Title: PUMP5 Mitochondrial uncoupling protein 5 in Arabidopsis thaliana [Q9SJY5]

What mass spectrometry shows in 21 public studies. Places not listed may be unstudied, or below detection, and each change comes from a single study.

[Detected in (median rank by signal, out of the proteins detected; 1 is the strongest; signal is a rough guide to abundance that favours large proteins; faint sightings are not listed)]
- leaf epidermis: no. 1900 of 3700 (1 study)
- leaf: no. 2000 of 3800 (2 studies, 1600 to 2400)
- root: no. 3600 of 7600 (3 studies, 1900 to 5200)
- seedling: no. 2900 of 4800 (4 studies, 1700 to 3800)
- whole plant: no. 5700 of 10000 (1 study)

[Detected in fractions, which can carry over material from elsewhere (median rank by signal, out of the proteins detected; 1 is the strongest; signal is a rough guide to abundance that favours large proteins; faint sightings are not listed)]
- root, plasma membrane: no. 1000 of 4800 (1 study)

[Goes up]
- ciaf1-1 mutant vs wild type Col-0 — leaves of mature rosette of Arabidopsis thaliana — 1.4× (n=2)
- pNHP1 line vs wild type — leaves of 28-day-old Arabidopsis thaliana plants — 3× (n=3)
- pNHP2 line vs wild type — leaves of 28-day-old Arabidopsis thaliana plants — 3.4× (n=3)
- var1-1 mutant vs wild type, under cold stress at 12 °C — whole Arabidopsis thaliana plants — 3.3× (n=3)
- nitrogen starvation vs control with nitrogen — Arabidopsis thaliana Col-0 plants — 2.2× (n=4)
- carbon starvation vs control with carbon, in atg5 knockout — Arabidopsis thaliana plants — 2× (n=4)
- nitrogen starvation vs control with nitrogen, in atg5 knockout — Arabidopsis thaliana plants — 3.4× (n=4)

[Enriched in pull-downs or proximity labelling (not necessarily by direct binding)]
- IMTACT affinity-purified vs crude mitochondrial fraction, flower buds — mitochondria from flower buds of Arabidopsis thaliana expressing the IMTACT construct — quantified only in IMTACT bud (n=4)
- YFP-PAD4 pull-down vs YFP alone — GFP-trap pull-downs from rosette leaves of Arabidopsis thaliana 6 h after Pf0-1 avrRps4 infiltration — 2.6× (n=4)
- YFP-RH3 pull-down vs untransformed control, Pst DC3000 hrcC- inoculated — anti-GFP pull-downs from leaves of adult Arabidopsis thaliana plants inoculated with Pseudomonas syringae pv. tomato DC3000 hrcC- — 3.3× (n=3)
- mRACE pull-down of MTF-labelled mitochondria vs wild-type negative control, root cultures — mRACE affinity purifications from Arabidopsis thaliana root cultures — 3.6× (n=3)
- AHA-labelled click enrichment vs no-AHA control — click-enriched newly synthesized proteins from Arabidopsis thaliana seedlings — 3.6× (n=4)